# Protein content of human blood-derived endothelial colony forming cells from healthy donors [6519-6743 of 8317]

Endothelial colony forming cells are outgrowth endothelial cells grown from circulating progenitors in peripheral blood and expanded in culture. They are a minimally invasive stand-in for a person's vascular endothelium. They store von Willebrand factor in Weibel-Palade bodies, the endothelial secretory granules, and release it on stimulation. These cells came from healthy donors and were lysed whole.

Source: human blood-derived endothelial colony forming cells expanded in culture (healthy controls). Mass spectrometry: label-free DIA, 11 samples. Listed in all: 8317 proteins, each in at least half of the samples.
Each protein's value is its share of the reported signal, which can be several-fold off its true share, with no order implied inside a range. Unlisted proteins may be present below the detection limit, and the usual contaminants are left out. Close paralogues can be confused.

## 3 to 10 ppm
Adhesion G protein-coupled receptor A2 (ADGRA2) [Q96PE1]; Transcription factor Gibbin (AHDC1) [Q5TGY3]; RAC-beta serine/threonine-protein kinase (AKT2) [P31751]; Probable RNA/DNA demethylase ALKBH6 (ALKBH6) [Q3KRA9]; Alpha-methylacyl-CoA racemase (AMACR) [Q9UHK6]; Angiomotin-like protein 1 (AMOTL1) [Q8IY63]; Angiomotin-like protein 2 (AMOTL2) [Q9Y2J4]; Ankyrin repeat and IBR domain-containing protein 1 (ANKIB1) [Q9P2G1]; Ankyrin repeat domain-containing protein 46 (ANKRD46) [Q86W74]; Aprataxin and PNK-like factor (APLF) [Q8IW19]; Apolipoprotein L1 (APOL1) [O14791]; Rho guanine nucleotide exchange factor 37 (ARHGEF37) [A1IGU5]; ADP-ribosylation factor-like protein 5A (ARL5A) [Q9Y689]; Armadillo repeat-containing protein 5 (ARMC5) [Q96C12]; Armadillo-like helical domain-containing protein 3 (ARMH3) [Q5T2E6]; Ataxin-1 (ATXN1) [P54253]; Bargin (BARGIN/SH3BP1) [Q6ZT62]; Bcl-2-binding component 3, isoforms 1/2 (BBC3) [Q9BXH1]; HMG box transcription factor BBX (BBX) [Q8WY36]; Bone morphogenetic protein 4 (BMP4) [P12644]; Bromodomain-containing protein 1 (BRD1) [O95696]; Peregrin (BRPF1) [P55201]; Butyrophilin subfamily 3 member A3 (BTN3A3) [O00478]; Bombesin receptor-activated protein C6orf89 (C6orf89) [Q6UWU4]; Caspase activity and apoptosis inhibitor 1 (CAAP1) [Q9H8G2]; Coiled-coil domain-containing protein 174 (CCDC174) [Q6PII3]; Coiled-coil domain-containing protein 28A (CCDC28A) [Q8IWP9]; Coiled-coil domain-containing protein 82 (CCDC82) [Q8N4S0]; Coiled-coil domain-containing protein 97 (CCDC97) [Q96F63].
Cyclin-dependent kinase 13 (CDK13) [Q14004]; Centrosome-associated protein CEP250 (CEP250) [Q9BV73]; Cilia- and flagella-associated protein 410 (CFAP410) [O43822]; Serine/threonine-protein kinase Chk1 (CHEK1) [O14757]; Serine/threonine-protein kinase Chk2 (CHEK2) [O96017]; E3 ubiquitin-protein ligase CHFR (CHFR) [Q96EP1]; Carbohydrate sulfotransferase 1 (CHST1) [O43916]; Carbohydrate sulfotransferase 15 (CHST15) [Q7LFX5]; Calcium and integrin-binding protein 1 (CIB1) [Q99828]; CCR4-NOT transcription complex subunit 8 (CNOT8) [Q9UFF9]; Coatomer subunit zeta-2 (COPZ2) [Q9P299]; Alpha-crystallin B chain (CRYAB) [P02511]; Transmembrane ascorbate-dependent reductase CYB561 (CYB561) [P49447]; Neuferricin (CYB5D2) [Q8WUJ1]; Cytochrome P450 2U1 (CYP2U1) [Q7Z449]; Diacylglycerol lipase-beta (DAGLB) [Q8NCG7]; DDB1- and CUL4-associated factor 10 (DCAF10) [Q5QP82]; DDB1- and CUL4-associated factor 11 (DCAF11) [Q8TEB1]; Discoidin, CUB and LCCL domain-containing protein 1 (DCBLD1) [Q8N8Z6]; ATP-dependent RNA helicase DDX55 (DDX55) [Q8NHQ9]; Deubiquitinase DESI2 (DESI2) [Q9BSY9]; Probable ATP-dependent RNA helicase DHX35 (DHX35) [Q9H5Z1]; Dedicator of cytokinesis protein 10 (DOCK10) [Q96BY6]; Protein DOP1B (DOP1B) [Q9Y3R5]; Dystrobrevin beta (DTNB/DTNA) [O60941]; Dual specificity protein phosphatase 6 (DUSP6) [Q16828]; Segment polarity protein dishevelled homolog DVL-1 (DVL1) [O14640]; EH domain-binding protein 1-like protein 1 (EHBP1L1) [Q8N3D4]; Exostosin-like 3 (EXTL3) [O43909].
Protein FAM171A2 (FAM171A2) [A8MVW0]; F-box/WD repeat-containing protein 9 (FBXW9) [Q5XUX1]; FYVE, RhoGEF and PH domain-containing protein 6 (FGD6) [Q6ZV73]; FGGY carbohydrate kinase domain-containing protein (FGGY) [Q96C11]; Ribitol 5-phosphate transferase FKRP (FKRP) [Q9H9S5]; Frizzled-8 (FZD8) [Q9H461]; Polypeptide N-acetylgalactosaminyltransferase 6 (GALNT6) [Q8NCL4]; Glutamine synthetase (GLUL) [P15104]; Guanine nucleotide-binding protein subunit alpha-12 (GNA12) [Q03113]; Guanine nucleotide-binding protein subunit alpha-14 (GNA14) [O95837]; Golgi reassembly-stacking protein 1 (GORASP1) [Q9BQQ3]; Integral membrane protein GPR180 (GPR180) [Q86V85]; Glutathione peroxidase 3 (GPX3) [P22352]; G protein-coupled receptor kinase 6 (GRK6) [P43250]; 5-taurinomethyluridine-[tRNA] synthase subunit GTPB3, mitochondrial (GTPBP3) [Q969Y2]; HAUS augmin-like complex subunit 3 (HAUS3) [Q68CZ6]; HAUS augmin-like complex subunit 5 (HAUS5) [O94927]; HAUS augmin-like complex subunit 8 (HAUS8) [Q9BT25]; 3'-5' exoribonuclease HELZ2 (HELZ2) [Q9BYK8]; E3 ubiquitin-protein ligase HERC2 (HERC2) [O95714]; High mobility group nucleosome-binding domain-containing protein 3 (HMGN3) [Q15651]; Homeobox and leucine zipper protein Homez (HOMEZ) [Q8IX15]; DNA-binding protein inhibitor ID-1 (ID1) [P41134]; Interferon-induced helicase C domain-containing protein 1 (IFIH1) [Q9BYX4]; Interferon-induced protein with tetratricopeptide repeats 3 (IFIT3) [O14879]; Interferon-induced transmembrane protein 2 (IFITM2) [Q01629]; Intraflagellar transport protein 20 homolog (IFT20) [Q8IY31]; Intraflagellar transport protein 81 homolog (IFT81) [Q8WYA0]; Interleukin-13 receptor subunit alpha-1 (IL13RA1) [P78552].
IQCJ-SCHIP1 readthrough transcript protein (IQCJ-SCHIP1/SCHIP1) [B3KU38]; Ras GTPase-activating-like protein IQGAP2 (IQGAP2) [Q13576]; Interferon regulatory factor 2 (IRF2) [P14316]; Integrin alpha-1 (ITGA1) [P56199]; Integral membrane protein 2A (ITM2A) [O43736]; Inositol-tetrakisphosphate 1-kinase (ITPK1) [Q13572]; Histone acetyltransferase KAT6A (KAT6A) [Q92794]; Histone acetyltransferase KAT8 (KAT8) [Q9H7Z6]; BTB/POZ domain-containing protein KCTD15 (KCTD15) [Q96SI1]; Lysine-specific demethylase 3A (KDM3A) [Q9Y4C1]; Lysine-specific demethylase 5A (KDM5A) [P29375]; Uncharacterized protein KIAA0930 (KIAA0930) [Q6ICG6]; Kinesin-like protein KIF16B (KIF16B) [Q96L93]; Kinesin-like protein KIFC1 (KIFC1) [Q9BW19]; Krueppel-like factor 3 (KLF3) [P57682]; Kelch-like protein 14 (KLHL14) [Q9P2G3]; LIM domain-binding protein 2 (LDB2) [O43679]; Leukocyte receptor cluster member 8 (LENG8) [Q96PV6]; Tumor necrosis factor receptor superfamily member 3 (LTBR) [P36941]; Lumican (LUM) [P51884]; MAD2L1-binding protein (MAD2L1BP) [Q15013]; Repressor of RNA polymerase III transcription MAF1 homolog (MAF1) [Q9H063]; Mitochondrial assembly of ribosomal large subunit protein 1 (MALSU1) [Q96EH3]; Target of rapamycin complex 2 subunit MAPKAP1 (MAPKAP1) [Q9BPZ7]; Mitogen-activated protein kinase-binding protein 1 (MAPKBP1) [O60336]; Nucleotidyltransferase MB21D2 (MB21D2) [Q8IYB1]; Metallo-beta-lactamase domain-containing protein 1 (MBLAC1) [A4D2B0]; Mediator of RNA polymerase II transcription subunit 27 (MED27) [Q6P2C8]; Mediator of RNA polymerase II transcription subunit 28 (MED28) [Q9H204].
Mediator of RNA polymerase II transcription subunit 9 (MED9) [Q9NWA0]; E3 ubiquitin-protein ligase MIB2 (MIB2) [Q96AX9]; MAP kinase-interacting serine/threonine-protein kinase 2 (MKNK2) [Q9HBH9]; DNA mismatch repair protein Mlh1 (MLH1) [P40692]; MLX-interacting protein (MLXIP) [Q9HAP2]; Cobalamin trafficking protein CblD (MMADHC) [Q9H3L0]; Neprilysin (MME) [P08473]; Myocardin-related transcription factor A (MRTFA) [Q969V6]; Male-specific lethal 1 homolog (MSL1) [Q68DK7]; Mitochondrial transcription rescue factor 1 (MTRES1) [Q9P0P8]; Protein MTSS 2 (MTSS2) [Q765P7]; Interferon-induced GTP-binding protein Mx1 (MX1) [P20591]; SOSS complex subunit B1 (NABP2) [Q9BQ15]; Condensin complex subunit 3 (NCAPG) [Q9BPX3]; NADPH-dependent diflavin oxidoreductase 1 (NDOR1) [Q9UHB4]; Serine/threonine-protein kinase Nek3 (NEK3) [P51956]; Protein Niban 1 (NIBAN1) [Q9BZQ8]; Nucleolar protein 8 (NOL8) [Q76FK4]; NOP protein chaperone 1 (NOPCHAP1) [Q8N5I9]; GATOR1 complex protein NPRL3 (NPRL3) [Q12980]; Nuclear receptor subfamily 2 group F member 6 (NR2F6) [P10588]; Nuclear exosome regulator NRDE2 (NRDE2) [Q9H7Z3]; Histone-lysine N-methyltransferase NSD3 (NSD3) [Q9BZ95]; 2-oxoglutarate and iron-dependent oxygenase domain-containing protein 3 (OGFOD3) [Q6PK18]; Origin recognition complex subunit 4 (ORC4) [O43929]; tRNA N6-adenosine threonylcarbamoyltransferase, mitochondrial (OSGEPL1) [Q9H4B0]; Prolyl 4-hydroxylase subunit alpha-3 (P4HA3) [Q7Z4N8]; Procollagen C-endopeptidase enhancer 1 (PCOLCE) [Q15113]; Programmed cell death protein 7 (PDCD7) [Q8N8D1].
Platelet-derived growth factor D (PDGFD) [Q9GZP0]; Peroxisome biogenesis factor 10 (PEX10) [O60683]; Peroxisome assembly protein 12 (PEX12) [O00623]; Peroxisomal membrane protein PEX16 (PEX16) [Q9Y5Y5]; Post-GPI attachment to proteins factor 6 (PGAP6) [Q9HCN3]; Sesquipedalian-1 (PHETA1) [Q8N4B1]; PHD finger protein 10 (PHF10) [Q8WUB8]; Histone lysine demethylase PHF8 (PHF8) [Q9UPP1]; Phosphorylase b kinase regulatory subunit alpha, liver isoform (PHKA2) [P46019]; E3 SUMO-protein ligase PIAS4 (PIAS4) [Q8N2W9]; GPI alpha-1,2-mannosyltransferase 3 (PIGB) [Q92521]; Fibrocystin-L (PKHD1L1) [Q86WI1]; DNA polymerase delta subunit 4 (POLD4) [Q9HCU8]; Serine/threonine-protein phosphatase 2A regulatory subunit B'' subunit alpha (PPP2R3A) [Q06190]; Serine/threonine-protein phosphatase 2B catalytic subunit gamma isoform (PPP3CC) [P48454]; Protein arginine N-methyltransferase 3 (PRMT3) [O60678]; Protein arginine N-methyltransferase 9 (PRMT9) [Q6P2P2]; Proline and serine-rich protein 1 (PROSER1) [Q86XN7]; Proline and serine-rich protein 2 (PROSER2) [Q86WR7]; Prostaglandin reductase 2 (PTGR2) [Q8N8N7]; tRNA pseudouridine(38/39) synthase (PUS3) [Q9BZE2]; Glutamyl-tRNA(Gln) amidotransferase subunit A, mitochondrial (QRSL1) [Q9H0R6]; Rab-like protein 2A (RABL2A/RABL2B) [Q9UBK7]; Ribonucleoprotein PTB-binding 2 (RAVER2) [Q9HCJ3]; RING finger and CHY zinc finger domain-containing protein 1 (RCHY1) [Q96PM5]; E3 ubiquitin-protein ligase RNF138 (RNF138) [Q8WVD3]; E3 ubiquitin-protein ligase RNF167 (RNF167) [Q9H6Y7]; E3 ubiquitin-protein ligase RNF169 (RNF169) [Q8NCN4]; Ribonuclease P protein subunit p14 (RPP14) [O95059].
RING finger and SPRY domain-containing protein 1 (RSPRY1) [Q96DX4]; Serine/Arginine-related protein 53 (RSRC1) [Q96IZ7]; Histone deacetylase complex subunit SAP130 (SAP130) [Q9H0E3]; Probable helicase senataxin (SETX) [Q7Z333]; SH2B adapter protein 3 (SH2B3) [Q9UQQ2]; Solute carrier family 2, facilitated glucose transporter member 10 (SLC2A10) [O95528]; Sorting nexin-11 (SNX11) [Q9Y5W9]; Sorting nexin-19 (SNX19) [Q92543]; Sorbin and SH3 domain-containing protein 1 (SORBS1) [Q9BX66]; Sortilin (SORT1) [Q99523]; Sperm-associated antigen 1 (SPAG1) [Q07617]; Kinetochore protein Spc24 (SPC24) [Q8NBT2]; START domain-containing protein 10 (STARD10) [Q9Y365]; Sulfotransferase 1E1 (SULT1E1) [P49888]; TATA-box-binding protein (TBP) [P20226]; Poly(A) RNA polymerase GLD2 (TENT2) [Q6PIY7]; Transforming growth factor beta-2 proprotein (TGFB2) [P61812]; Transforming growth factor beta receptor type 3 (TGFBR3) [Q03167]; Protein THEMIS2 (THEMIS2) [Q5TEJ8]; Complex I assembly factor TIMMDC1, mitochondrial (TIMMDC1) [Q9NPL8]; Transmembrane protein 102 (TMEM102) [Q8N9M5]; Transmembrane protein 132A (TMEM132A) [Q24JP5]; Transmembrane protein 35B (TMEM35B) [Q8NCS4]; Tumor necrosis factor receptor superfamily member 1B (TNFRSF1B) [P20333]; DNA topoisomerase 3-beta-1 (TOP3B) [O95985]; E3 ubiquitin-protein ligase TRIM13 (TRIM13) [O60858]; Zinc finger protein RFP (TRIM27) [P14373]; Transient receptor potential cation channel subfamily V member 2 (TRPV2) [Q9Y5S1]; tRNA-splicing endonuclease subunit Sen2 (TSEN2) [Q8NCE0].
18S rRNA aminocarboxypropyltransferase (TSR3) [Q9UJK0]; Tubby-related protein 3 (TULP3) [O75386]; Ubiquitin-associated and SH3 domain-containing protein A (UBASH3A) [P57075]; Ubinuclein-1 (UBN1) [Q9NPG3]; RING finger protein unkempt homolog (UNK) [Q9C0B0]; Ubiquitin carboxyl-terminal hydrolase 16 (USP16) [Q9Y5T5]; Ubiquitin carboxyl-terminal hydrolase 36 (USP36) [Q9P275]; Vezatin (VEZT) [Q9HBM0]; WD repeat domain phosphoinositide-interacting protein 4 (WDR45) [Q9Y484]; WD repeat-containing protein 47 (WDR47) [O94967]; GATOR2 complex protein WDR59 (WDR59) [Q6PJI9]; Integrator complex assembly factor WDR73 (WDR73) [Q6P4I2]; WD repeat domain-containing protein 83 (WDR83) [Q9BRX9]; YEATS domain-containing protein 4 (YEATS4) [O95619]; Protein yippee-like 5 (YPEL5) [P62699]; Zinc finger and BTB domain-containing protein 21 (ZBTB21) [Q9ULJ3]; Zinc finger CCHC domain-containing protein 2 (ZCCHC2) [Q9C0B9]; Zinc finger CCHC domain-containing protein 9 (ZCCHC9) [Q8N567]; Zinc finger CCHC-type and RNA-binding motif-containing protein 1 (ZCRB1) [Q8TBF4]; Protein zer-1 homolog (ZER1) [Q7Z7L7]; Zinc finger protein with KRAB and SCAN domains 1 (ZKSCAN1) [P17029]; Zinc finger protein 511 (ZNF511) [Q8NB15].